# Mus musculus Dpp7 (Dipeptidyl peptidase 2)

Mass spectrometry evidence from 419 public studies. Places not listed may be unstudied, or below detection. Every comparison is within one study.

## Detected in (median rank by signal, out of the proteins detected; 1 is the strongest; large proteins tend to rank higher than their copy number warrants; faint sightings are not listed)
  urine — #81 of 420 (7 studies, 61 to 93)
  pancreatic islets — #380 of 5700 (6 studies, 120 to 1100)
  pancreatic beta cells — #270 of 2700 (2 studies, 180 to 350)
  peritoneal mast cells — #360 of 4700 (1 study)
  macrophages — #460 of 5500 (2 studies, 390 to 520)
  bone marrow-derived dendritic cells (Mus musculus with Murine coronavirus) — #350 of 2600 (1 study)
  reprogrammed hepatocytes — #450 of 3800 (1 study)
  cerebrospinal fluid — #360 of 1800 (5 studies, 250 to 630)
  liver endothelial cells — #580 of 4100 (1 study)
  cultured microglia — #770 of 7000 (1 study)
  calvarial osteoblasts — #680 of 4800 (1 study)
  alveolar macrophages — #640 of 4000 (1 study)
  bone marrow-derived macrophages — #690 of 4300 (12 studies, middle half 550 to 1100)
  microglia — #850 of 6000 (9 studies, middle half 400 to 1400)
  kidney tubules — #900 of 6100 (2 studies, 840 to 960)
  kidney (Mus musculus with Mouse kidney parvovirus) — #590 of 2100 (1 study)
  splenic red pulp macrophages — #1000 of 6400 (1 study)
  brain interstitial fluid — #300 of 510 (1 study)
  preosteoclasts — #980 of 5600 (1 study)
  large intestine — #1100 of 7300 (1 study)
  Hoxb8-derived macrophages — #970 of 5100 (2 studies, 770 to 1200)
  peritoneal macrophages — #1200 of 6800 (1 study)
  pancreas — #760 of 2700 (5 studies, 140 to 1800)
  mini-oocytes — #1200 of 6000 (1 study)
  gonadal adipose tissue — #1200 of 6400 (1 study)
  primary hepatocytes — #1100 of 4900 (2 studies, 770 to 1400)
  dorsal root ganglion macrophages — #660 of 1900 (1 study)
  liver sinusoidal endothelial cells — #1300 of 6500 (1 study)
  MH22a cells — #1300 of 6300 (1 study)
  bone marrow-derived macrophages (Mus musculus with Mycobacterium avium) — #730 of 2100 (1 study)
  BV-2 cells — #1100 of 4300 (4 studies, 680 to 3200)
  GT1-7 cells — #980 of 3700 (1 study)
  aortic arch — #680 of 1700 (1 study)
  bone marrow-derived dendritic cells — #900 of 2900 (2 studies, 260 to 1500)
  spermatogonia — #1100 of 4600 (1 study)
  gonadal white adipocytes — #1500 of 7600 (1 study)
  cortex — #1400 of 6700 (1 study)
  podocytes — #1300 of 5500 (2 studies, 300 to 2200)
  3T3-L1 adipocytes — #970 of 3000 (1 study)
  IMG microglial cells — #1600 of 7700 (2 studies, 1600 to 1700)
  brain endothelial cells — #1300 of 4900 (4 studies, 1000 to 1800)
  mast cells — #1500 of 6600 (1 study)
  lymph node fibroblastic reticular cells — #990 of 2800 (1 study)
  cancer-associated fibroblasts — #1400 of 5500 (1 study)
  dorsal root ganglion — #1700 of 7900 (3 studies, 1400 to 2600)
  pancreatic cancer cells — #1700 of 7100 (1 study)
  kidney — #1500 of 5500 (22 studies, middle half 1300 to 1800)
  peritoneal exudate cells — #1400 of 4700 (1 study)
  bone marrow — #1800 of 7600 (2 studies, 960 to 2700)
  circle of Willis — #1300 of 4000 (1 study)
  liver — #1500 of 4900 (81 studies, middle half 1200 to 1900)
  BMA3.1A7 cells — #1600 of 5500 (1 study)
  RAW264.7 cells — #1500 of 4900 (5 studies, 170 to 2700)
  trachea — #780 of 1300 (1 study)
  glomerulus — #1700 of 6100 (3 studies, 1000 to 2800)
  skin fibroblasts — #1600 of 5400 (1 study)
  C2C12 myotubes — #1600 of 5300 (2 studies, 840 to 2400)
  cortical astrocytes — #1900 of 6500 (1 study)
  saliva — #1200 of 2700 (1 study)
  kidney cortex — #1000 of 1700 (1 study)
  visceral adipose tissue — #2000 of 6400 (2 studies, 1600 to 2300)
  spinal cord macrophages — #2300 of 8400 (1 study)
  forebrain — #2200 of 7600 (1 study)
  subcutaneous white adipose tissue — #2000 of 6100 (3 studies, 1100 to 2300)
  kidney glomerulus — #2400 of 8800 (1 study)
  immortalized bone marrow-derived macrophages — #1600 of 3900 (4 studies, 1200 to 1900)
  MIN6 cells — #1900 of 5600 (2 studies, 1600 to 2200)
  astrocytes — #2100 of 6800 (2 studies, 1600 to 2600)
  hepatocytes — #1900 of 5300 (4 studies, 920 to 2000)
  aorta — #1700 of 4600 (2 studies, 1500 to 1900)
  CGR8 cells — #2000 of 6000 (1 study)
  Paneth cells (Mus musculus with Salmonella enterica) — #1800 of 4600 (1 study)
  lung neutrophils — #1600 of 3800 (1 study)
  N9 microglia — #2100 of 6300 (1 study)
  retinal progenitor cells — #1800 of 4700 (1 study)
  intestine — #2100 of 6000 (4 studies, 1500 to 3300)
  pericytes — #1900 of 5000 (1 study)
  blood basophils — #1600 of 3700 (1 study)
  spleen — #2300 of 7400 (8 studies, middle half 2100 to 2700)
  blastocyst — #2000 of 5200 (2 studies, 820 to 3100)
  cortical cultures (Mus musculus with Human alphaherpesvirus 1) — #1700 of 4100 (1 study)
  tenocytes — #2100 of 6200 (1 study)
  distal colon — #2100 of 6000 (1 study)
  liver-recruited macrophages — #1900 of 4600 (1 study)
  intestinal epithelial cells — #2400 of 7300 (1 study)
  renal proximal tubule cells — #1200 of 2000 (1 study)
  forebrain excitatory neurons — #1900 of 4700 (1 study)
  neuroblastoma tumor — #2500 of 8200 (2 studies, 1800 to 3300)
  monocytic MDSCs — #1200 of 1900 (1 study)
  cortical cultures — #1800 of 4200 (1 study)
  C2C12 cells — #2400 of 7200 (1 study)
  subcutaneous adipose tissue — #2300 of 6200 (2 studies, 1700 to 2800)
  fibroblasts — #2600 of 7900 (1 study)
  Paneth cells — #2000 of 4600 (1 study)
  embryonic fibroblasts — #2400 of 6500 (18 studies, middle half 1500 to 3000)
  midbrain — #2100 of 5100 (1 study)
  epididymal white adipose tissue — #2400 of 6200 (3 studies, 2200 to 2600)
  mIMCD3 cells — #2200 of 5400 (1 study)
  thoracic aorta — #2700 of 7900 (1 study)
  lung tumor — #2300 of 5500 (1 study)
  iKras PDAC cells — #2200 of 5100 (1 study)
  proximal colon — #2400 of 5900 (1 study)
  lung — #2500 of 6300 (14 studies, middle half 1500 to 2900)
  adipose tissue — #2500 of 6500 (1 study)
  paw skin — #2700 of 6900 (2 studies, 2400 to 3000)
  ovary — #2700 of 6900 (2 studies, 2500 to 2900)
  sciatic nerve — #2600 of 6400 (5 studies, 1700 to 2800)
  sublingual gland — #2000 of 3900 (1 study)
  stomach — #2900 of 7700 (3 studies, 1700 to 4300)
  J774A.1 cells — #2600 of 5900 (1 study)
  NIH-3T3 cells — #2300 of 4900 (3 studies, 1500 to 2600)
  submandibular gland — #2100 of 3900 (1 study)
  rectus femoris muscle — #1700 of 2700 (1 study)
  jejunum — #3000 of 7600 (2 studies, 1100 to 4900)
  small intestine epithelium — #2400 of 4900 (1 study)
  gastrocnemius muscle — #2300 of 4300 (2 studies, 2200 to 2300)
  small intestine — #2700 of 6000 (2 studies, 1700 to 3600)
  brown adipose tissue — #2700 of 6000 (5 studies, 1900 to 3200)
  Th2 cells — #2900 of 7100 (1 study)
  Y1 cells — #2000 of 3400 (1 study)
  skeletal muscle — #2100 of 3600 (9 studies, middle half 1600 to 2700)
  Hoxb8-derived neutrophils — #2200 of 3900 (1 study)
  nucleus accumbens — #2700 of 5400 (1 study)
  granulosa cells — #2100 of 3200 (1 study)
  ileum — #2900 of 6100 (1 study)
  immortalized macrophages — #2600 of 4900 (1 study)
  AML12 cells — #2800 of 5800 (2 studies, 2700 to 2900)
  embryonic stem cells — #3100 of 7000 (6 studies, 2400 to 5200)
  osteoclasts — #2200 of 3400 (1 study)
  thalamus — #3500 of 8800 (1 study)
  cortical GFP-negative cells — #2600 of 4700 (1 study)
  neural stem cells — #2500 of 4000 (1 study)
  colon — #2600 of 4400 (8 studies, middle half 2300 to 3000)
  AML cells — #2900 of 5600 (1 study)
  pelvis — #3100 of 6100 (1 study)
  brain — #3200 of 6600 (19 studies, middle half 2000 to 3600)
  mesangial cells — #2400 of 3500 (1 study)
  femur — #3200 of 6200 (1 study)
  hippocampus — #3400 of 6600 (13 studies, middle half 3100 to 3800)
  forearm bone — #3300 of 6400 (1 study)
  retina — #3300 of 6000 (4 studies, 1500 to 4500)
  calvaria — #2800 of 4600 (1 study)
  MEF cells — #3000 of 5100 (1 study)
  hypothalamus — #3400 of 6700 (4 studies, 2400 to 4000)
  Neuro-2a cells — #3700 of 7200 (2 studies, 3400 to 3900)
  cardiomyocytes — #3200 of 5500 (1 study)
  glomeruli — #4300 of 9700 (1 study)
  cerebral cortex — #3600 of 6900 (6 studies, 2000 to 5200)
  colon epithelial cells — #3600 of 6800 (3 studies, 2600 to 4200)
  CD4+ T cells — #3700 of 7100 (3 studies, 3200 to 4200)
  cerebellum — #3700 of 7000 (2 studies, 3100 to 4300)
  LM3 cells — #3400 of 5800 (1 study)
  muscle stem cells — #3400 of 5900 (2 studies, 2500 to 4300)
  spinal cord stem cell cultures — #3100 of 4900 (1 study)
  pancreatic cancer organoids — #3300 of 5100 (1 study)
  colon (Mus musculus with Citrobacter rodentium) — #3200 of 4700 (1 study)
  heart — #3400 of 5300 (2 studies, 3100 to 3600)
  primary myoblasts — #3600 of 6000 (1 study)
  naive CD4+ T cells — #3100 of 4500 (1 study)
  colon epithelium (Mus musculus with Citrobacter rodentium) — #3700 of 6300 (1 study)
  prefrontal cortex — #3700 of 6200 (1 study)
  hepatoma cells — #4500 of 8600 (1 study)
  B16 cells — #3700 of 5600 (1 study)
  CD8+ T cells — #4100 of 6800 (4 studies, 3200 to 5300)
  lung fibroblasts — #4200 of 7100 (1 study)
  LLC cells — #3700 of 5500 (1 study)
  thymus — #4400 of 7900 (2 studies, 4200 to 4600)
  NSC-34 cells — #4000 of 6300 (1 study)
  diaphragm — #4200 of 6100 (1 study)
  γδT17 cells — #4200 of 6100 (1 study)
  striatum — #4800 of 7800 (3 studies, 2600 to 5100)
  primary neurons — #5400 of 9200 (1 study)
  MutuDC cells — #4500 of 6400 (1 study)
  embryo head — #4900 of 7400 (1 study)

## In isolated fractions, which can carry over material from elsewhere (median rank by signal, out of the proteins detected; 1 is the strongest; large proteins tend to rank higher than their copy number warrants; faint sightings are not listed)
  brain, extracellular vesicles — #260 of 3700 (1 study)
  kidney tubular epithelial cells, mitochondria — #290 of 1400 (1 study)
  bone marrow-derived macrophages, culture medium — #270 of 1200 (1 study)
  liver, mitochondria — #460 of 2700 (1 study)
  mesothelial cells, membranes — #790 of 6000 (1 study)
  8661 pancreatic cancer cells, culture medium — #540 of 2600 (1 study)
  cancer-associated fibroblasts, culture medium — #630 of 3400 (1 study)
  reprogrammed hepatocytes, culture medium — #500 of 1700 (1 study)
  9091 pancreatic cancer cells, culture medium — #750 of 2700 (1 study)
  liver, post-nuclear supernatant — #920 of 3800 (1 study)
  primary hepatocytes, culture medium — #800 of 2900 (1 study)
  gonadal white adipocytes, culture medium — #1300 of 6900 (1 study)
  bone marrow, membranes — #1500 of 8900 (1 study)
  brown adipocytes, mitochondria — #960 of 3200 (1 study)
  liver, cytoplasm — #1700 of 6600 (1 study)

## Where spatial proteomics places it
  lysosome — kidney, liver, E14TG2a cells

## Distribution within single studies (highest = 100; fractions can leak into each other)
  liver 100, kidney 67, brain 37
  lung 100, kidney 28, spleen 9
  cultured microglia 100, BV-2 cells 77, microglia 20
  liver 100, kidney 93, brain 43
  liver 100, kidney 76, spleen 55, subcutaneous white adipose tissue 50, down to heart 10
  dorsal root ganglion 100, sciatic nerve 36, paw skin 30, dorsal spinal cord 30
  fractions of 4T1 cells: motile vesicles 100, 2800 g pellet 14, blebbisomes 8, small extracellular vesicles 5, down to large extracellular vesicles 5

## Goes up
  trametinib plus nintedanib (7 days) vs untreated, in secreted proteins in concentrated culture supernatant of mouse 9091 pancreatic cancer cells: 1.5-fold (n=3)
  angiotensin II infusion vs saline, in aorta segments of adult male Apoe-/- mice: 2.6-fold (n=48)
  high-fat diet vs regular chow diet, 3 months, in aorta of Ldlr-deficient mice: 2.4-fold (n=4)
  high-fat diet vs regular chow diet, 6 months, in aorta of Ldlr-deficient mice: 3.2-fold (n=4)
  mTOR inhibitor (5 days) vs normal E4.5, in single pre-implantation mouse embryos: 2.7-fold (n=4)
  Compound 27 Elovl1 inhibitor (5 days) vs vehicle, in cytoplasmic fraction of bone marrow cells from INR leukemic mice co-cultured with bone marrow endothelial cells: 1.8-fold (n=3)
  4 weeks vs 1 week of age, in brain of C57BL/6J mice: 2.1-fold (n=9)
  high-fat diet vs normal chow diet, in interscapular brown adipose tissue of mice: 1.3-fold (n=4)
  pexidartinib (PLX3397) microglia depletion vs untreated control, in cerebrospinal fluid of 3-month-old C57BL/6J mice: 2.2-fold (n=9)
  lysolecithin lesion at 7 dpi vs no injection, in corpus callosum of mice: 1.5-fold (n=4)
  CYLD-deficient vs wild-type, day 3 of reprogramming, in mouse embryonic fibroblasts and early iPSC colonies during reprogramming with Yamanaka factors: 2.5-fold (n=3)
  Clpp knockout plus Lonp1 knockdown vs control, in immortalized mouse embryonic fibroblasts: 1.8-fold (n=3)
  NOD vs B6 strain background, in mouse embryonic stem cell lines cultured in 2i medium without feeders: 1.3-fold (n=9)
  8 weeks high-fat diet vs 8 weeks regular chow, in epididymal visceral white adipose tissue of mice: 4.7-fold (n=5)
  4 weeks high-fat diet then 4 weeks chow vs 8 weeks regular chow, in epididymal visceral white adipose tissue of mice: 5.6-fold (n=5)
  50 nM rapamycin (40 h) vs DMSO in Ctu1 knockout cells, in mouse EPP2 pancreatic cancer cells with doxycycline-induced Cas9: 1.8-fold (n=5)
  50 nM rapamycin (40 h) vs DMSO in Elp3 knockout cells, in mouse EPP2 pancreatic cancer cells with doxycycline-induced Cas9: 2.5-fold (n=5)
  medium from Atg7 knockout adipocytes vs medium from wild type adipocytes, both on high-fat diet, in medium conditioned for 24 h by gonadal white adipose tissue adipocytes from high-fat-diet-fed mice: 2.6-fold (n=4)
  6-AN/Cys@ZIF-8 (24 h) vs untreated, in mouse Hepa1-6 hepatoma cells: 1.8-fold (n=4)
  day 4 neutrophils vs day 0 progenitors, control cells, in neutrophils differentiated from mouse Hoxb8 cells for 4 days vs mouse Hoxb8 cell-derived progenitors, before differentiation: 3.7-fold (n=3)
  4-OHT-induced Cdk8 deletion (Cdk8/19 knockout) vs ethanol vehicle, in small intestinal organoids from VillinCreER T2 Cdk8 flox/flox Cdk19 knockout mice: 1.7-fold (n=3)
  AEP knockout vs wild type, in kidney lysosomal fractions of mice: 1.6-fold (n=3)
  unilateral ureteral obstruction vs sham operation, in kidney of adult mice: 8.6-fold (n=5)
  old (20 months) vs young (3 months), in left ventricle of male C57BL/6J mice: 1.8-fold (n=5)
  Fbxl4 knockout vs wild type, in liver of 1-year-old mice: 1.5-fold (n=3)
  NPLC0393 vs no NPLC0393, both with CCl4, in liver of male C57BL/6 mice: 1.7-fold (n=3)
  hepatocyte-specific Atg7 knockout vs control, in cytoplasmic fraction of livers from 3-month-old C57BL/6 mice: 1.7-fold
  bleomycin-induced fibrosis at day 28 vs healthy day 0, in lung tissue of mice: 1.6-fold (n=4)
  450 mOsm/l medium vs 350 mOsm/l control, both at 37 °C, in quiescent primary lung fibroblasts from mice, grown to confluence in culture: 1.8-fold (n=2)
  IgE, IL-4 and IL-33 vs untreated, in cultured primary mouse mast cells: 1.8-fold (n=4)
  osmotic stress (sucrose 450 mosm/L, 24 h) vs control medium, both mock transfected, in mouse embryonic fibroblast (MEF) cells: 3.4-fold (n=5)
  osmotic stress (sucrose 450 mosm/L, 24 h) vs control medium, both Bpgm knockdown, in mouse embryonic fibroblast (MEF) cells: 3.6-fold (n=5)
  4F mini-oocytes (day 21) vs in vivo fully grown oocytes, in oocyte-like cells (mini-oocytes) induced in culture from mouse embryonic stem cells vs fully grown oocytes collected from ovaries of mice: 11-fold (n=3)
  8F mini-oocytes (day 21) vs in vivo fully grown oocytes, in oocyte-like cells (mini-oocytes) induced in culture from mouse embryonic stem cells vs fully grown oocytes collected from ovaries of mice: 5.6-fold (n=3)
  beta-cell Vps41 knockout vs floxed control, in pancreatic islets of female mice: 1.6-fold (n=3)
  Pkp2 conditional knockout vs control, in right ventricle of mice: 1.4-fold (n=5)
  old (20 months) vs young (3 months), in right ventricle of male C57BL/6J mice: 2.4-fold (n=5)
  4 weeks vs 1 week of age, in spleen of C57BL/6J mice: 2.3-fold (n=10)
  smooth muscle-specific LRP1 knockout vs wild type, in superior mesenteric artery of 14-week-old mice: 2.1-fold (n=4)

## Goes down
  LPS + IL-4 stimulation vs naive, in primary B cells from mouse lymph nodes, activated in culture: 4.1-fold (n=3)
  activated vs naive, in primary B cells from mouse lymph nodes: 2-fold (n=3)
  LPS and IL-4 (24 h) vs naive, in CD19+ B cells sorted from lymph nodes of adult C57BL/6 mice: 1.8-fold (n=3)
  TLR9 ligand added vs none, in wild-type B cells stimulated with anti-IgM and anti-CD40, in splenic CD23+ B cells from mice, purified and stimulated in vitro: 1.3-fold (n=4)
  anti-CD40 + IL-4 (40 h) vs naive, in B cells purified from lymph nodes of adult C57BL/6 mice: 2.2-fold (n=3)
  anti-IgM (40 h) vs naive, in B cells purified from lymph nodes of adult C57BL/6 mice: 2.6-fold (n=3)
  anti-IgM + anti-CD40 (40 h) vs naive, in B cells purified from lymph nodes of adult C57BL/6 mice: 4.6-fold (n=3)
  anti-IgM + anti-CD40 + IL-4 (40 h) vs naive, in B cells purified from lymph nodes of adult C57BL/6 mice: 3-fold (n=3)
  anti-IgM + IL-4 (40 h) vs naive, in B cells purified from lymph nodes of adult C57BL/6 mice: 2-fold (n=3)
  LPS (10 ng/ml, 24 h) vs untreated, in bone marrow-derived macrophages differentiated in vitro with M-CSF from C57BL/6J mice: 1.6-fold (n=4)
  CD3/CD28 stimulation for 48 h vs not stimulated, Foxk1 knockout, in CD8+ T cells from wild-type mice: 4.2-fold (n=4)
  wild-type C. rodentium-attached cells (6 dpi) vs uninfected, in EpCAM+ colonic epithelial cells sorted from distal colon of C57BL/6 mice: 2.2-fold (n=3)
  CRM12 C. rodentium-attached cells (6 dpi) vs uninfected, in EpCAM+ colonic epithelial cells sorted from distal colon of C57BL/6 mice: 1.5-fold (n=3)
  24 h of epiblast-like cell induction vs untreated, in mouse embryonic stem cells (E14TG2a) differentiated towards epiblast-like cells: 2.2-fold (n=4)
  48 h of epiblast-like cell induction vs untreated, in mouse embryonic stem cells (E14TG2a) differentiated towards epiblast-like cells: 5.8-fold (n=4)
  72 h of epiblast-like cell induction vs untreated, in mouse embryonic stem cells (E14TG2a) differentiated towards epiblast-like cells: 2.4-fold (n=4)
  serum/LIF steady state vs 2iL ground state, in mouse E14Tg2a embryonic stem cells: quantified only in 2iL ground state (n=3)
  epiblast-like stem cells (72 h) vs 2iL ground state, in mouse E14Tg2a embryonic stem cells: quantified only in 2iL ground state (n=3)
  2iL to serum/LIF for 1 day vs 2iL, in mouse E14Tg2a embryonic stem cells: quantified only in 2iL ground state (n=3)
  2iL to serum/LIF for 3 days vs 2iL, in mouse E14Tg2a embryonic stem cells: quantified only in 2iL ground state (n=3)
  2iL to serum/LIF for 7 days vs 2iL, in mouse E14Tg2a embryonic stem cells: quantified only in 2iL ground state (n=3)
  Kras G12D induction (doxycycline 24 h) vs uninduced, in mouse iKras pancreatic ductal adenocarcinoma cells: 1.9-fold (n=2)
  LPS (24 h) vs untreated, in wild type cells, in immortalized adult-derived mouse microglial (IMG) cells: 1.7-fold (n=3)
  LPS (24 h) vs untreated, in Kdm5b knockout cells, in immortalized adult-derived mouse microglial (IMG) cells: 1.9-fold (n=3)
  LPS (24 h) vs untreated, in immortalized mouse macrophages (wild type): 1.9-fold (n=3)
  LPS (24 h) vs untreated, in MARCKS knockout cells, in immortalized mouse macrophages with CRISPR MARCKS knockout: 2.1-fold (n=3)
  wild-type Citrobacter rodentium infection vs uninfected, in intestinal epithelial cells isolated from the colon of mice: 1.5-fold (n=2)
  differentiated enterocyte-like state (Wnt inhibition with IWP-2) vs crypt-like state (Wnt stimulation with CHIR99021), in mini-gut organoids grown from mouse Lgr5+ intestinal stem cells in Matrigel: 1.5-fold (n=3)
  Slc33a1 knockout with empty vector vs Slc33a1 cDNA add-back, in Slc33a1 knockout KPK mouse lung cancer cells: 2-fold (n=3)
  DEN-induced tumor vs saline-treated liver, in mitochondria isolated from liver of adult C3H/HeJ mice: 1.6-fold (n=8)
  CCl4 vs olive oil control, in liver of male C57BL/6 mice: 1.4-fold (n=3)
  high-fat diet vs chow diet, both vehicle-treated, in liver tissue of adult male C57BL/6N mice on a high-fat diet vs liver tissue of adult male C57BL/6N mice on a chow diet: 2.4-fold (n=3)
  low arginine vs normal arginine medium, both with DMSO, in mouse MBEC4 brain microvascular endothelial cells: 2.1-fold (n=3)
  low arginine vs normal arginine medium, both with GCN2iB, in mouse MBEC4 brain microvascular endothelial cells: 1.7-fold (n=3)
  monocytic MDSC vs TAM, in purified monocytic myeloid-derived suppressor cells differentiated ex vivo from bone marrow of C57BL/6 mice vs ex vivo differentiated bone marrow-derived myeloid cells of C57BL/6 mice cultured in B16F0-MCSF conditioned medium: 3-fold (n=3)
  CpG vs mock, in MutuDC dendritic cell line from mouse: 1.7-fold (n=3)
  BB94 vs DMSO, in conditioned medium of cultured pancreatic cancer cells derived from KPCP mouse tumors: 1.6-fold (n=3)
  beta-cell Atg7 knockout vs littermate control, in islets of Langerhans from young adult mice: 1.6-fold (n=3)

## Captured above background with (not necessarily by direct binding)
  LysoTag lysosome IP vs mock IP, wild-type VPS35, in anti-HA pull-downs from immortalized mouse embryonic fibroblasts: 36-fold (n=6)
  LysoTag lysosome IP vs mock IP, VPS35 D620N, in anti-HA pull-downs from immortalized mouse embryonic fibroblasts: 38-fold (n=6)
  LysoTag lysosome IP vs mock IP, in anti-HA pull-downs from homozygous VPS35 D620N knock-in mouse embryonic fibroblasts: 21-fold (n=6)
  TMEM192-3xHA Lyso-IP vs TMEM192-2xFlag control IP, in lysosomal immunoprecipitates from doxycycline-inducible Cas9 mouse embryonic fibroblasts expressing TMEM192 tags: 4.6-fold (n=4)
  HRP-coated E. coli phagosome labeling vs unlabeled E. coli control, in phagosome lumen proximity-labeling pull-downs from immortalized mouse bone marrow-derived macrophages: 6.9-fold (n=3)
  LysoTag (L+) lysosome IP vs control (L-) IP, in lysosome immunoprecipitates from liver of adult mice: 86-fold (n=3)
  TMEM192-3xHA anti-HA LysoIP vs untagged background, cells without human APOE, in anti-HA lysosome immunoprecipitates from mouse Neuro-2a neuroblastoma cells: 29-fold (n=3)
  TMEM192-3xHA anti-HA LysoIP vs untagged background, cells expressing human APOE3, in anti-HA lysosome immunoprecipitates from mouse Neuro-2a neuroblastoma cells: 28-fold (n=3)
  TMEM192-3xHA anti-HA LysoIP vs untagged background, cells expressing human APOE4, in anti-HA lysosome immunoprecipitates from mouse Neuro-2a neuroblastoma cells: 49-fold (n=3)

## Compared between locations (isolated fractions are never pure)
  MoVes vs small EVs, in extracellular vesicles from mouse 4T1 breast cancer cells: 24-fold higher (n=3)
  MoVes vs large EVs, in extracellular vesicles from mouse 4T1 breast cancer cells: 19-fold higher (n=3)
  brain capillary fraction vs whole brain lysate, in Mus musculus: 3.7-fold higher (n=4)
  isolated brain endothelial cells vs full brain tissue, in Mus musculus: 3.1-fold higher (n=4)
  dorsal spinal cord vs dorsal root ganglia, in Mus musculus: 3.3-fold lower (n=6)
  kidney vs brain, in Mus musculus: 1.8-fold higher (n=2)
  kidney vs brain, in Mus musculus: 2.2-fold higher (n=2)
  liver vs brain, in Mus musculus: 2.7-fold higher (n=2)
  liver vs brain, in Mus musculus: 2.3-fold higher (n=2)
  lung vs kidney, in Mus musculus: 3.2-fold higher (n=3)
  mesangial cells vs endothelial cells, in Mus musculus: 1.8-fold higher (n=5)
  sorted mast cells vs total peritoneal exudate cells, in Mus musculus: 8.3-fold higher (n=6)
  podocytes vs endothelial cells, in Mus musculus: 2.1-fold higher (n=5)